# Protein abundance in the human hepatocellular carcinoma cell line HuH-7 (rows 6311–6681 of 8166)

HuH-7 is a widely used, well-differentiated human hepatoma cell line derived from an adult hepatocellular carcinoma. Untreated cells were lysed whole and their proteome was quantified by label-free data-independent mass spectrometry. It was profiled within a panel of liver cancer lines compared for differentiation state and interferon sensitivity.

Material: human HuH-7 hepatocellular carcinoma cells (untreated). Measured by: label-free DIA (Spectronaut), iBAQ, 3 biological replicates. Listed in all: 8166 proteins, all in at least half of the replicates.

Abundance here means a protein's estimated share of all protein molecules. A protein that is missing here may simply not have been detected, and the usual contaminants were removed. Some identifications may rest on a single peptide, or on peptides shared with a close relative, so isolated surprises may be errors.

PDZ domain-containing protein GIPC2 (GIPC2): 1.7 ppm; Thioredoxin-like protein 4A (TXNL4A): 1.7 ppm; Baculoviral IAP repeat-containing protein 2 (BIRC2): 1.7 ppm; E3 ubiquitin-protein ligase RNF146 (RNF146): 1.7 ppm; Tubby-related protein 3 (TULP3): 1.7 ppm; Guanine nucleotide-binding protein G(I)/G(S)/G(O) subunit gamma-4 (GNG4): 1.7 ppm, detected in 2 of 3; Solute carrier family 2, facilitated glucose transporter member 8 (SLC2A8): 1.7 ppm; PRELI domain-containing protein 1, mitochondrial (PRELID1): 1.7 ppm; Echinoderm microtubule-associated protein-like 3 (EML3): 1.7 ppm; Serine/threonine-protein kinase tousled-like 2 (TLK2): 1.7 ppm; Cysteine-rich hydrophobic domain-containing protein 2 (CHIC2): 1.7 ppm, detected in 2 of 3; Phosphatidate phosphatase LPIN1 (LPIN1): 1.7 ppm; Cell cycle progression protein 1 (CCPG1): 1.7 ppm; 5-azacytidine-induced protein 2 (AZI2): 1.7 ppm.
Lysine-specific demethylase 6A (KDM6A): 1.7 ppm; Zinc finger protein 217 (ZNF217): 1.7 ppm; Codanin-1 (CDAN1): 1.7 ppm; Up-regulator of cell proliferation (URGCP): 1.7 ppm; Katanin p60 ATPase-containing subunit A-like 1 (KATNAL1): 1.7 ppm; Retinaldehyde dehydrogenase 3 (ALDH1A3): 1.7 ppm; Phospholipid-transporting ATPase ABCA1 (ABCA1): 1.7 ppm; ETS-related transcription factor Elf-2 (ELF2): 1.7 ppm; ATP-binding cassette sub-family C member 4 (ABCC4): 1.7 ppm; Transcription termination factor 4, mitochondrial (MTERF4): 1.7 ppm; Transmembrane protein 168 (TMEM168): 1.7 ppm; Microtubule-associated protein 1A (MAP1A): 1.6 ppm; Chromodomain Y-like protein (CDYL): 1.6 ppm; Importin-13 (IPO13): 1.6 ppm.
Nuclear receptor coactivator 6 (NCOA6): 1.6 ppm; Carbohydrate sulfotransferase 3 (CHST3): 1.6 ppm, detected in 2 of 3; Centrosome-associated protein CEP250 (CEP250): 1.6 ppm; Battenin (CLN3): 1.6 ppm; Chondroitin sulfate glucuronyltransferase (CHPF2): 1.6 ppm; Serine/threonine-protein kinase ULK3 (ULK3): 1.6 ppm; Calmodulin-regulated spectrin-associated protein 1 (CAMSAP1): 1.6 ppm; Eukaryotic translation initiation factor 2-alpha kinase 3 (EIF2AK3): 1.6 ppm; Angiomotin-like protein 1 (AMOTL1): 1.6 ppm; FERM, ARHGEF and pleckstrin domain-containing protein 2 (FARP2): 1.6 ppm; E3 ubiquitin-protein ligase RNF220 (RNF220): 1.6 ppm; Selenoprotein N (SELENON): 1.6 ppm; Homocysteine-responsive endoplasmic reticulum-resident ubiquitin-like domain member 1 protein (HERPUD1): 1.6 ppm; Centromere protein H (CENPH): 1.6 ppm.
Tuftelin (TUFT1): 1.6 ppm; Very long chain fatty acid elongase 7 (ELOVL7): 1.6 ppm; Actin maturation protease (ACTMAP): 1.6 ppm; Dynamin-3 (DNM3): 1.6 ppm; Putative RNA polymerase II subunit B1 CTD phosphatase RPAP2 (RPAP2): 1.6 ppm; Ribonuclease T2 (RNASET2): 1.6 ppm; Reduced folate transporter (SLC19A1): 1.6 ppm; Ceramide synthase 4 (CERS4): 1.6 ppm; Transcription cofactor vestigial-like protein 4 (VGLL4): 1.6 ppm; Myc-associated zinc finger protein (MAZ): 1.6 ppm; GPI ethanolamine phosphate transferase 3, catalytic subunit (PIGO): 1.6 ppm; AT-rich interactive domain-containing protein 4B (ARID4B): 1.6 ppm; Zinc finger protein 330 (ZNF330): 1.6 ppm; Peroxisomal membrane protein PEX16 (PEX16): 1.6 ppm.
Serine/threonine-protein kinase WNK2 (WNK2): 1.6 ppm; NAD-dependent protein deacetylase sirtuin-2 (SIRT2): 1.6 ppm; Palmitoyltransferase ZDHHC13 (ZDHHC13): 1.6 ppm; Ataxin-1-like (ATXN1L): 1.6 ppm; Glycylpeptide N-tetradecanoyltransferase 2 (NMT2): 1.6 ppm; DNA damage-binding protein 2 (DDB2): 1.6 ppm; EGF-containing fibulin-like extracellular matrix protein 1 (EFEMP1): 1.6 ppm; Integrator complex subunit 12 (INTS12): 1.6 ppm; Epsin-2 (EPN2): 1.6 ppm; Zinc finger protein 592 (ZNF592): 1.6 ppm; ERBB receptor feedback inhibitor 1 (ERRFI1): 1.6 ppm; H(+)/Cl(-) exchange transporter 3 (CLCN3): 1.6 ppm; Ankyrin repeat and SAM domain-containing protein 4B (ANKS4B): 1.6 ppm; Ankyrin repeat domain-containing protein 1 (ANKRD1): 1.6 ppm.
Kelch domain-containing protein 2 (KLHDC2): 1.6 ppm; NF-kappa-B inhibitor-interacting Ras-like protein 1 (NKIRAS1): 1.6 ppm; WD repeat-containing protein 41 (WDR41): 1.6 ppm; Diacylglycerol kinase zeta (DGKZ): 1.6 ppm; Lysine-specific histone demethylase 2 (KDM1B): 1.6 ppm; Sorting nexin-11 (SNX11): 1.6 ppm; Calcium/calmodulin-dependent protein kinase type II subunit beta (CAMK2B): 1.6 ppm; Myotubularin-related protein 12 (MTMR12): 1.6 ppm; Transcription factor AP-4 (TFAP4): 1.6 ppm; E3 ubiquitin-protein ligase rififylin (RFFL): 1.6 ppm; Amyloid-beta A4 precursor protein-binding family A member 3 (APBA3): 1.6 ppm; Chromobox protein homolog 2 (CBX2): 1.6 ppm; Mitochondrial fission regulator 2 (MTFR2): 1.6 ppm; Putative nucleoside diphosphate kinase (NME2P1): 1.6 ppm.
Collagen alpha-3(VI) chain (COL6A3): 1.6 ppm; Speckle targeted PIP5K1A-regulated poly(A) polymerase (TUT1): 1.6 ppm; Very long chain fatty acid elongase 1 (ELOVL1): 1.6 ppm; Intraflagellar transport protein 57 homolog (IFT57): 1.6 ppm; ATP-dependent DNA helicase Q4 (RECQL4): 1.6 ppm; Vesicle transport protein SFT2B (SFT2D2): 1.6 ppm; Bcl-2-like protein 2 (BCL2L2): 1.6 ppm; Immunoglobulin superfamily member 3 (IGSF3): 1.6 ppm; E3 ubiquitin-protein ligase TRIM41 (TRIM41): 1.6 ppm; Rabenosyn-5 (RBSN): 1.5 ppm; Protein FAM193A (FAM193A): 1.5 ppm; NADH-ubiquinone oxidoreductase chain 2 (MT-ND2): 1.5 ppm; Pleckstrin homology-like domain family B member 3 (PHLDB3): 1.5 ppm; Tyrosine-protein kinase ABL2 (ABL2): 1.5 ppm.
N-acetylglucosamine-1-phosphotransferase subunit gamma (GNPTG): 1.5 ppm; Ligand-dependent nuclear receptor-interacting factor 1 (LRIF1): 1.5 ppm; Centrosomal protein of 192 kDa (CEP192): 1.5 ppm; Sphingomyelin phosphodiesterase (SMPD1): 1.5 ppm; Cerebellar degeneration-related protein 2 (CDR2): 1.5 ppm; Helicase SRCAP (SRCAP): 1.5 ppm; Son of sevenless homolog 1 (SOS1): 1.5 ppm; Tripartite motif-containing protein 3 (TRIM3): 1.5 ppm; ER degradation-enhancing alpha-mannosidase-like protein 2 (EDEM2): 1.5 ppm; Dual specificity tyrosine-phosphorylation-regulated kinase 1A (DYRK1A): 1.5 ppm; Peroxisomal targeting signal 2 receptor (PEX7): 1.5 ppm, detected in 2 of 3; TBC1 domain family member 2B (TBC1D2B): 1.5 ppm; DNA excision repair protein ERCC-5 (ERCC5): 1.5 ppm; Mitochondrial transcription rescue factor 1 (MTRES1): 1.5 ppm.
SOSS complex subunit B1 (NABP2): 1.5 ppm; Cyclin-L2 (CCNL2): 1.5 ppm; Sterile alpha motif domain-containing protein 1 (SAMD1): 1.5 ppm; Cyclic GMP-AMP phosphodiesterase SMPDL3A (SMPDL3A): 1.5 ppm; Differentially expressed in FDCP 6 homolog (DEF6): 1.5 ppm; Protein SLX4IP (SLX4IP): 1.5 ppm; E3 SUMO-protein ligase ZNF451 (ZNF451): 1.5 ppm; G1/S-specific cyclin-D1 (CCND1): 1.5 ppm; Suppressor of IKBKE 1 (SIKE1): 1.5 ppm; Very low-density lipoprotein receptor (VLDLR): 1.5 ppm; Transmembrane protein 135 (TMEM135): 1.5 ppm; Krev interaction trapped protein 1 (KRIT1): 1.5 ppm; Laminin subunit beta-3 (LAMB3): 1.5 ppm; Phosphatidylinositol 4-kinase beta (PI4KB): 1.5 ppm.
Archaemetzincin-2 (AMZ2): 1.5 ppm; Protein IMPACT (IMPACT): 1.5 ppm; Ubiquitin carboxyl-terminal hydrolase 40 (USP40): 1.5 ppm; Dehydrodolichyl diphosphate synthase complex subunit NUS1 (NUS1): 1.5 ppm; TBC1 domain family member 22B (TBC1D22B): 1.5 ppm; Segment polarity protein dishevelled homolog DVL-3 (DVL3): 1.5 ppm; Uncharacterized protein KIAA1671 (KIAA1671): 1.5 ppm; Protein N-lysine methyltransferase METTL21D (VCPKMT): 1.5 ppm; Mitochondrial nucleoid-associated protein 1 (MTNAP1): 1.5 ppm; Selenocysteine insertion sequence-binding protein 2 (SECISBP2): 1.5 ppm; LysM and putative peptidoglycan-binding domain-containing protein 3 (LYSMD3): 1.5 ppm; DIS3-like exonuclease 1 (DIS3L): 1.5 ppm; F-box only protein 11 (FBXO11): 1.5 ppm; Death-associated protein kinase 1 (DAPK1): 1.5 ppm.
BTB/POZ domain-containing protein KCTD3 (KCTD3): 1.5 ppm; Neurabin-1 (PPP1R9A): 1.5 ppm; Polyamine-transporting ATPase 13A3 (ATP13A3): 1.5 ppm; Transcription factor SPT20 homolog (SUPT20H): 1.5 ppm; Alpha-(1,6)-fucosyltransferase (FUT8): 1.5 ppm; Inhibitor of nuclear factor kappa-B kinase subunit beta (IKBKB): 1.5 ppm; Protein FAM83G (FAM83G): 1.5 ppm; Probable ATP-dependent RNA helicase DHX40 (DHX40): 1.5 ppm; Origin recognition complex subunit 1 (ORC1): 1.5 ppm; Nischarin (NISCH): 1.5 ppm; WD repeat-containing protein 62 (WDR62): 1.5 ppm; Lysosomal cobalamin transport escort protein LMBD1 (LMBRD1): 1.5 ppm; Cyclin-dependent kinase inhibitor 1B (CDKN1B): 1.5 ppm; UPF0711 protein C18orf21 (C18orf21): 1.4 ppm.
Solute carrier family 35 member F6 (SLC35F6): 1.4 ppm; SCAN domain-containing protein 1 (SCAND1): 1.4 ppm; Adenylate cyclase type 2 (ADCY2): 1.4 ppm; Holliday junction recognition protein (HJURP): 1.4 ppm; Transcription factor E3 (TFE3): 1.4 ppm; Dol-P-Man:Man(5)GlcNAc(2)-PP-Dol alpha-1,3-mannosyltransferase (ALG3): 1.4 ppm; G protein pathway suppressor 2 (GPS2): 1.4 ppm, detected in 2 of 3; Proton-coupled zinc antiporter SLC30A9, mitochondrial (SLC30A9): 1.4 ppm; F-box only protein 38 (FBXO38): 1.4 ppm; Pre-B-cell leukemia transcription factor 1 (PBX1): 1.4 ppm; Zinc finger protein 687 (ZNF687): 1.4 ppm; RING finger protein unkempt homolog (UNK): 1.4 ppm; Ubiquitin carboxyl-terminal hydrolase 34 (USP34): 1.4 ppm; FERM domain-containing protein 6 (FRMD6): 1.4 ppm.
Zinc finger protein AEBP2 (AEBP2): 1.4 ppm; Nucleic acid dioxygenase ALKBH1 (ALKBH1): 1.4 ppm; Protein phosphatase 1L (PPM1L): 1.4 ppm; FHF complex subunit HOOK-interacting protein 1B (FHIP1B): 1.4 ppm; Transient receptor potential cation channel subfamily V member 4 (TRPV4): 1.4 ppm; LIX1-like protein (LIX1L): 1.4 ppm, detected in 2 of 3; E3 ubiquitin-protein ligase TRIM4 (TRIM4): 1.4 ppm; PDZ domain-containing protein 8 (PDZD8): 1.4 ppm; B9 domain-containing protein 1 (B9D1): 1.4 ppm; Male-specific lethal 1 homolog (MSL1): 1.4 ppm; Apoptotic protease-activating factor 1 (APAF1): 1.4 ppm; Ras-related protein Rab-17 (RAB17): 1.4 ppm; Synaptophysin (SYP): 1.4 ppm; ATP-binding cassette sub-family C member 5 (ABCC5): 1.4 ppm.
Integrin beta-1-binding protein 2 (ITGB1BP2): 1.4 ppm, detected in 2 of 3; Hepatocyte growth factor receptor (MET): 1.4 ppm; Inositol 1,4,5-trisphosphate-gated calcium channel ITPR2 (ITPR2): 1.4 ppm; Plasmanylethanolamine desaturase 1 (PEDS1): 1.4 ppm; Translocator protein (TSPO): 1.4 ppm, detected in 2 of 3; Nuclear envelope pore membrane protein POM 121 (POM121): 1.4 ppm; Insulin receptor substrate 1 (IRS1): 1.4 ppm; Uncharacterized protein C9orf50 (C9orf50): 1.4 ppm; Dehydrogenase/reductase SDR family member 13 (DHRS13): 1.4 ppm; Nuclear receptor coactivator 3 (NCOA3): 1.4 ppm; N-chimaerin (CHN1): 1.4 ppm; Proteasome subunit beta type-10 (PSMB10): 1.4 ppm; Required for excision 1-B domain-containing protein (REX1BD): 1.4 ppm; Ankyrin repeat and SOCS box protein 6 (ASB6): 1.4 ppm.
DCN1-like protein 4 (DCUN1D4): 1.4 ppm; Motile sperm domain-containing protein 1 (MOSPD1): 1.4 ppm; Catechol O-methyltransferase domain-containing protein 1 (COMTD1): 1.4 ppm; Trimethyllysine dioxygenase, mitochondrial (TMLHE): 1.4 ppm, detected in 2 of 3; Glucose-6-phosphatase 3 (G6PC3): 1.4 ppm, detected in 2 of 3; Centriole and centriolar satellite protein OFD1 (OFD1): 1.4 ppm; NACHT, LRR and PYD domains-containing protein 2 (NLRP2): 1.4 ppm; Ankyrin-2 (ANK2): 1.4 ppm; Uncharacterized protein C3orf38 (C3orf38): 1.4 ppm; von Willebrand factor A domain-containing protein 5B2 (VWA5B2): 1.4 ppm; CBP80/20-dependent translation initiation factor (CTIF): 1.4 ppm; NAD-dependent protein deacetylase sirtuin-3, mitochondrial (SIRT3): 1.4 ppm; NADH dehydrogenase (ubiquinone) complex I, assembly factor 6 (NDUFAF6): 1.4 ppm; Rho GTPase-activating protein 45 (ARHGAP45): 1.4 ppm.
Mitochondrial 10-formyltetrahydrofolate dehydrogenase (ALDH1L2): 1.4 ppm; Proline rich transmembrane protein 1B (PRRT1B): 1.4 ppm; Transmembrane emp24 domain-containing protein 3 (TMED3): 1.4 ppm; Glycerol-3-phosphate acyltransferase 3 (GPAT3): 1.4 ppm; Calcium/manganese antiporter SLC30A10 (SLC30A10): 1.4 ppm; Peroxisomal ATPase PEX1 (PEX1): 1.4 ppm; HEAT repeat-containing protein 5A (HEATR5A): 1.4 ppm; Trinucleotide repeat-containing gene 6B protein (TNRC6B): 1.4 ppm; Ankyrin repeat domain-containing protein 49 (ANKRD49): 1.4 ppm; Neurofibromin (NF1): 1.4 ppm; Betaine--homocysteine S-methyltransferase 1 (BHMT): 1.4 ppm; Discoidin, CUB and LCCL domain-containing protein 1 (DCBLD1): 1.3 ppm; Arf-GAP with SH3 domain, ANK repeat and PH domain-containing protein 3 (ASAP3): 1.3 ppm; Cyclin-dependent kinase 13 (CDK13): 1.3 ppm.
Probable tRNA(His) guanylyltransferase (THG1L): 1.3 ppm; Phosphoenolpyruvate carboxykinase, cytosolic [GTP] (PCK1): 1.3 ppm; Retinoschisin (RS1): 1.3 ppm; Neuron navigator 2 (NAV2): 1.3 ppm; Glutathione S-transferase theta-1 (GSTT1): 1.3 ppm, detected in 2 of 3; Zinc finger SWIM domain-containing protein 8 (ZSWIM8): 1.3 ppm; rRNA-processing protein UTP23 homolog (UTP23): 1.3 ppm; Transmembrane protein 169 (TMEM169): 1.3 ppm; Zinc finger and BTB domain-containing protein 2 (ZBTB2): 1.3 ppm; Suppressor of tumorigenicity 7 protein (ST7): 1.3 ppm; Phosphatidylinositol 4-phosphate 3-kinase C2 domain-containing subunit beta (PIK3C2B): 1.3 ppm; Inhibitor of growth protein 1 (ING1): 1.3 ppm; Inositol polyphosphate-5-phosphatase A (INPP5A): 1.3 ppm; Glutathione S-transferase C-terminal domain-containing protein (GSTCD): 1.3 ppm.
Neurogenic locus notch homolog protein 2 (NOTCH2): 1.3 ppm; F-box only protein 6 (FBXO6): 1.3 ppm; Probable helicase with zinc finger domain (HELZ): 1.3 ppm; Ran-binding protein 6 (RANBP6): 1.3 ppm; General transcription factor IIH subunit 5 (GTF2H5): 1.3 ppm; Chaperone Ric-8B (RIC8B): 1.3 ppm, detected in 2 of 3; Ras-related protein Rap-2a (RAP2A): 1.3 ppm; tRNA wybutosine-synthesizing protein 4 (LCMT2): 1.3 ppm; Immunoglobulin superfamily member 8 (IGSF8): 1.3 ppm; Nuclear receptor corepressor 2 (NCOR2): 1.3 ppm; Alpha-1-acid glycoprotein 1 (ORM1): 1.3 ppm; Protein cordon-bleu (COBL): 1.3 ppm; ATP-dependent DNA helicase Q5 (RECQL5): 1.3 ppm; Protein O-linked-mannose beta-1,4-N-acetylglucosaminyltransferase 2 (POMGNT2): 1.3 ppm.
RUN and FYVE domain-containing protein 2 (RUFY2): 1.3 ppm; MAX gene-associated protein (MGA): 1.3 ppm; PWWP domain-containing protein 2A (PWWP2A): 1.3 ppm; MAP kinase-interacting serine/threonine-protein kinase 1 (MKNK1): 1.3 ppm; Transcriptional repressor NF-X1 (NFX1): 1.3 ppm; HEAT repeat-containing protein 6 (HEATR6): 1.3 ppm; Lysine-specific demethylase 4B (KDM4B): 1.3 ppm; Ankyrin repeat domain-containing protein 39 (ANKRD39): 1.3 ppm; Solute carrier family 25 member 44 (SLC25A44): 1.3 ppm; Spermine oxidase (SMOX): 1.3 ppm; Unconventional myosin-Va (MYO5A): 1.3 ppm; Leucine zipper putative tumor suppressor 3 (LZTS3): 1.3 ppm; Armadillo-like helical domain-containing protein 3 (ARMH3): 1.3 ppm; Solute carrier family 67 member A1 (SLC67A1): 1.3 ppm.
SOSS complex subunit B2 (NABP1): 1.3 ppm, detected in 2 of 3; Succinate dehydrogenase cytochrome b560 subunit, mitochondrial (SDHC): 1.3 ppm; Mediator of RNA polymerase II transcription subunit 9 (MED9): 1.3 ppm; BLOC-2 complex member HPS3 (HPS3): 1.3 ppm; ATP-binding cassette sub-family C member 2 (ABCC2): 1.3 ppm; Mechanosensitive cation channel TMEM63B (TMEM63B): 1.3 ppm; Uncharacterized protein C1orf226 (C1orf226): 1.3 ppm; Syntaxin-1A (STX1A): 1.3 ppm; Ras-related protein Rab-3C (RAB3C): 1.3 ppm; Alpha-1,3-mannosyl-glycoprotein 4-beta-N-acetylglucosaminyltransferase B (MGAT4B): 1.3 ppm; F-box only protein 28 (FBXO28): 1.3 ppm; H(+)/Cl(-) exchange transporter 5 (CLCN5): 1.3 ppm; Brefeldin A-inhibited guanine nucleotide-exchange protein 3 (ARFGEF3): 1.3 ppm; Myelin expression factor 2 (MYEF2): 1.3 ppm.
E3 ubiquitin-protein ligase UBR1 (UBR1): 1.3 ppm; E3 ubiquitin-protein ligase RNF34 (RNF34): 1.3 ppm; Ubiquinol-cytochrome c reductase complex assembly factor 6 (UQCC6): 1.3 ppm; Oxidative stress-induced growth inhibitor 1 (OSGIN1): 1.3 ppm; Alpha-1-antichymotrypsin (SERPINA3): 1.3 ppm, detected in 2 of 3; Basement membrane-specific heparan sulfate proteoglycan core protein (HSPG2): 1.3 ppm; Integrator complex subunit 2 (INTS2): 1.3 ppm; Translation initiation factor IF-3, mitochondrial (MTIF3): 1.3 ppm, detected in 2 of 3; Ras GTPase-activating protein nGAP (RASAL2): 1.3 ppm; Non-homologous end-joining factor 1 (NHEJ1): 1.3 ppm; Pterin-4-alpha-carbinolamine dehydratase 2 (PCBD2): 1.3 ppm; AN1-type zinc finger protein 3 (ZFAND3): 1.3 ppm, detected in 2 of 3; Arylacetamide deacetylase (AADAC): 1.3 ppm; Hyccin (HYCC1): 1.3 ppm.
Homeobox protein Meis1 (MEIS1): 1.3 ppm; E3 ubiquitin-protein ligase TRIM47 (TRIM47): 1.2 ppm; YEATS domain-containing protein 2 (YEATS2): 1.2 ppm; Pancreas/duodenum homeobox protein 1 (PDX1): 1.2 ppm; Claspin (CLSPN): 1.2 ppm; Nesprin-2 (SYNE2): 1.2 ppm; Zinc finger protein 280C (ZNF280C): 1.2 ppm; PHD and RING finger domain-containing protein 1 (PHRF1): 1.2 ppm; Islet cell autoantigen 1 (ICA1): 1.2 ppm; Zinc finger ZZ-type and EF-hand domain-containing protein 1 (ZZEF1): 1.2 ppm; Nuclear receptor subfamily 2 group C member 2 (NR2C2): 1.2 ppm; Rap guanine nucleotide exchange factor 2 (RAPGEF2): 1.2 ppm; Lysine-specific demethylase RSBN1L (RSBN1L): 1.2 ppm; TATA box-binding protein-associated factor RNA polymerase I subunit C (TAF1C): 1.2 ppm.
Testis-specific Y-encoded-like protein 4 (TSPYL4): 1.2 ppm; Pogo transposable element with KRAB domain (POGK): 1.2 ppm; T-complex protein 11-like protein 1 (TCP11L1): 1.2 ppm; Tyrosine-protein kinase ABL1 (ABL1): 1.2 ppm; ORC ubiquitin ligase 1 (OBI1): 1.2 ppm; F-box only protein 21 (FBXO21): 1.2 ppm; Protein KHNYN (KHNYN): 1.2 ppm; Calcium-responsive transactivator (SS18L1): 1.2 ppm; Serine/threonine-protein kinase MARK1 (MARK1): 1.2 ppm; Probable helicase senataxin (SETX): 1.2 ppm; C-X-C motif chemokine 16 (CXCL16): 1.2 ppm; Gap junction beta-1 protein (GJB1): 1.2 ppm; SWI/SNF-related matrix-associated actin-dependent regulator of chromatin subfamily E member 1-related (HMG20B): 1.2 ppm; E3 ubiquitin-protein ligase MYCBP2 (MYCBP2): 1.2 ppm.
Protein Aster-A (GRAMD1A): 1.2 ppm; Septin-1 (SEPTIN1): 1.2 ppm, detected in 2 of 3; Ribosomal protein S6 kinase alpha-4 (RPS6KA4): 1.2 ppm; Calcium/calmodulin-dependent protein kinase kinase 2 (CAMKK2): 1.2 ppm; Alpha-1,3-mannosyl-glycoprotein 4-beta-N-acetylglucosaminyltransferase A (MGAT4A): 1.2 ppm; ATP synthase subunit s, mitochondrial (DMAC2L): 1.2 ppm; AP-5 complex subunit mu-1 (AP5M1): 1.2 ppm; Structural maintenance of chromosomes protein 6 (SMC6): 1.2 ppm; Protein cereblon (CRBN): 1.2 ppm; Runt-related transcription factor 1 (RUNX1): 1.2 ppm; E3 ubiquitin-protein ligase RNF14 (RNF14): 1.2 ppm; Phosphatidylinositide phosphatase SAC2 (INPP5F): 1.2 ppm; Cyclin-dependent kinase 18 (CDK18): 1.2 ppm; CREB-regulated transcription coactivator 3 (CRTC3): 1.2 ppm.
RING-box protein 2 (RNF7): 1.2 ppm; MAP3K12-binding inhibitory protein 1 (MBIP): 1.2 ppm; Zinc fingers and homeoboxes protein 1 (ZHX1): 1.2 ppm; Ras association domain-containing protein 4 (RASSF4): 1.2 ppm; Transforming growth factor-beta receptor-associated protein 1 (TGFBRAP1): 1.2 ppm; Ecotropic viral integration site 5 protein homolog (EVI5): 1.2 ppm; WAS/WASL-interacting protein family member 3 (WIPF3): 1.2 ppm; Tetratricopeptide repeat protein 28 (TTC28): 1.2 ppm; Mitogen-activated protein kinase 6 (MAPK6): 1.2 ppm; Vacuolar protein sorting-associated protein 54 (VPS54): 1.2 ppm; DNA-directed RNA polymerase III subunit RPC8 (POLR3H): 1.2 ppm; E3 ubiquitin-protein ligase CBL-B (CBLB): 1.2 ppm; Ephrin type-B receptor 2 (EPHB2): 1.2 ppm; AP-5 complex subunit zeta-1 (AP5Z1): 1.2 ppm.
Breast cancer metastasis-suppressor 1-like protein (BRMS1L): 1.2 ppm; Mixed lineage kinase domain-like protein (MLKL): 1.2 ppm; Prenylcysteine oxidase 1-like (PCYOX1L): 1.2 ppm; Transcription factor HIVEP3 (HIVEP3): 1.2 ppm; tRNA pseudouridine synthase-like 1 (PUSL1): 1.2 ppm; Secreted phosphoprotein 24 (SPP2): 1.2 ppm; Ephrin type-B receptor 1 (EPHB1): 1.2 ppm; Platelet endothelial cell adhesion molecule (PECAM1): 1.2 ppm; Ubiquitin carboxyl-terminal hydrolase 28 (USP28): 1.2 ppm; Lysine-specific demethylase PHF2 (PHF2): 1.2 ppm; Tumor necrosis factor receptor superfamily member 11B (TNFRSF11B): 1.2 ppm, detected in 2 of 3; Activin receptor type-1 (ACVR1): 1.2 ppm; snRNA-activating protein complex subunit 4 (SNAPC4): 1.2 ppm; Pyridine nucleotide-disulfide oxidoreductase domain-containing protein 1 (PYROXD1): 1.2 ppm.
Rho-related GTP-binding protein RhoF (RHOF): 1.2 ppm; CUE domain-containing protein 2 (CUEDC2): 1.2 ppm, detected in 2 of 3; Flavin-containing monooxygenase 5 (FMO5): 1.2 ppm; Nuclear receptor subfamily 6 group A member 1 (NR6A1): 1.2 ppm; PR domain zinc finger protein 10 (PRDM10): 1.2 ppm; Xylosyltransferase 2 (XYLT2): 1.2 ppm; Fibroblast growth factor receptor substrate 2 (FRS2): 1.2 ppm.